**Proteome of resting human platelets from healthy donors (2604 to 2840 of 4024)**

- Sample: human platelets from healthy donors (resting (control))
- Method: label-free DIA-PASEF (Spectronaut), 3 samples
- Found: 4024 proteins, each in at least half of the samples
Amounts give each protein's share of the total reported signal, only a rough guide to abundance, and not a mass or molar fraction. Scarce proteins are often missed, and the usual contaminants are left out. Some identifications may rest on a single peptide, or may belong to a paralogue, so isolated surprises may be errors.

Rank	Symbol	Amount (ppm)
2604	RNPEP	22
2605	UBAP2L	22
2606	TMEM163	22
2607	ACSF2	22
2608	PLP2	22
2609	ANKRD28	22
2610	OSBPL2	22
2611	BDNF	22
2612	AASDHPPT	22
2613	GATM	22
2614	GFUS	22
2615	CASP4	22
2616	SERBP1	22
2617	ANKRD13A	22
2618	FSTL1	22
2619	CCDC6	22
2620	GMDS	22
2621	DAGLB	22
2622	HNRNPH3	22
2623	ARRB2	22
2624	PIN4	22
2625	G3BP1	22
2626	PSMB7	22
2627	TMEM104	22
2628	GOLPH3L	21
2629	RALGAPA1	21
2630	AP2A2	21
2631	SYAP1	21
2632	CYP20A1	21
2633	CLASP2	21
2634	ACACA	21
2635	PLOD3	21
2636	LNPEP	21
2637	ACSF3	21
2638	GOLGB1	21
2639	ATP5MJ	21
2640	GSAP	21
2641	TXNRD2	21
2642	NDUFB5	21
2643	SLC39A7	21
2644	COPS7A	21
2645	ATP13A1	21
2646	PTGR3	21
2647	MON1B	21
2648	SCAMP1	21
2649	RABEP1	21
2650	TSPAN4	21
2651	SAMD9	21
2652	TSPAN15	21
2653	MMUT	21
2654	NDUFAB1	21
2655	CD37	21
2656	DGUOK	21
2657	OPTN	21
2658	APOO	21
2659	DPAGT1	21
2660	OCRL	21
2661	NECAP2	21
2662	C8orf82	21
2663	PPP3R1	21
2664	MYBPC2	21
2665	RFTN1	21
2666	MKLN1	21
2667	MRPL37	21
2668	ECI2	21
2669	PPP2R5E	21
2670	CYB561D2	21
2671	BRI3BP	21
2672	RPTOR	21
2673	DPY19L1	20
2674	LSM4	20
2675	PSMB5	20
2676	F2	20
2677	RAE1	20
2678	POR	20
2679	SMDT1	20
2680	MIF4GD	20
2681	TRAPPC11	20
2682	VCPIP1	20
2683	SMAD1	20
2684	RAB30	20
2685	TMEM165	20
2686	TOR1A	20
2687	FNTB	20
2688	UBE2Z	20
2689	PPM1B	20
2690	PDZD8	20
2691	TMEM87B	20
2692	TWF1	20
2693	SLC25A17	20
2694	FOCAD	20
2695	TAX1BP3	20
2696	USP4	20
2697	CDK17	20
2698	NMNAT3	20
2699	AGPAT3	20
2700	PRKD2	20
2701	RFT1	20
2702	ERC1	20
2703	ARHGAP15	20
2704	ATP2B1	20
2705	DDX3Y	20
2706	EMC4	20
2707	PBLD	20
2708	MTX1	20
2709	ADAM17	20
2710	AHCYL2	20
2711	VTI1B	20
2712	MTFR1L	20
2713	SCRN2	20
2714	FGFR1OP2	20
2715	P3H1	19
2716	RAB33A	19
2717	HSD17B8	19
2718	POFUT1	19
2719	HYI	19
2720	QNG1	19
2721	ACVR1	19
2722	SLC12A2	19
2723	DNAJC9	19
2724	ITM2B	19
2725	ZW10	19
2726	APOC3	19
2727	C9orf72	19
2728	FASTKD5	19
2729	GSTM5	19
2730	DHTKD1	19
2731	PPAT	19
2732	UBFD1	19
2733	DNASE1L1	19
2734	MIGA2	19
2735	VPS53	19
2736	ABHD17B	19
2737	TMED1	19
2738	NT5DC1	19
2739	CBFB	19
2740	LAMB2	19
2741	SV2A	19
2742	AAGAB	19
2743	TAB2	19
2744	ADAMDEC1	19
2745	DENND4C	19
2746	LIMK1	19
2747	NCOA7	19
2748	CUL4A	19
2749	BNIP3L	19
2750	INPP4A	19
2751	SLC33A1	19
2752	MAP2K6	19
2753	VPS26C	19
2754	GNE	19
2755	JCAD	19
2756	CCDC91	18
2757	ERAP2	18
2758	SCAMP4	18
2759	GGA3	18
2760	TARS3	18
2761	MCCC1	18
2762	PIGB	18
2763	OSBPL9	18
2764	PITPNA	18
2765	MAT2B	18
2766	GOLGA3	18
2767	LPCAT1	18
2768	LSM1	18
2769	MDM1	18
2770	ATP13A2	18
2771	MIX23	18
2772	GNS	18
2773	TTC5	18
2774	FXR2	18
2775	NME4	18
2776	PHKG2	18
2777	SELENOP	18
2778	CPSF3	18
2779	PRRC2C	18
2780	TTC38	18
2781	PNPT1	18
2782	CIAO1	18
2783	SEC14L5	18
2784	PDE6D	18
2785	MRPL41	18
2786	PHAF1	18
2787	FGD3	18
2788	BCKDK	18
2789	LYSMD3	18
2790	RIPK2	18
2791	ALDH18A1	18
2792	HSPBP1	18
2793	NAT1	18
2794	ABCB10	18
2795	YIPF6	18
2796	VPS50	18
2797	FAM98C	18
2798	GPX7	18
2799	MICAL3	18
2800	EIF2B5	18
2801	SEC24D	18
2802	CD82	18
2803	AAK1	18
2804	EIF2B3	18
2805	BPGM	18
2806	TBRG4	18
2807	ITCH	18
2808	EPHX1	18
2809	ARHGAP21	18
2810	DRG1	18
2811	DDI2	17
2812	BIRC6	17
2813	SIDT1	17
2814	KDELR1	17
2815	GLA	17
2816	ADPGK	17
2817	DNAJA3	17
2818	CD40	17
2819	LARP1	17
2820	STX5	17
2821	GLRX5	17
2822	U2SURP	17
2823	EOGT	17
2824	SEC61A1	17
2825	RHOT1	17
2826	ZFYVE1	17
2827	RETREG2	17
2828	CALHM5	17
2829	SHROOM4	17
2830	MCFD2	17
2831	IDI1	17
2832	DNAJC16	17
2833	EIF1B	17
2834	FKBP8	17
2835	CCZ1B/CCZ1	17
2836	SNX27	17
2837	PSMD14	17
2838	TOMM22	17
2839	NUDT16L1	17
2840	LYST	17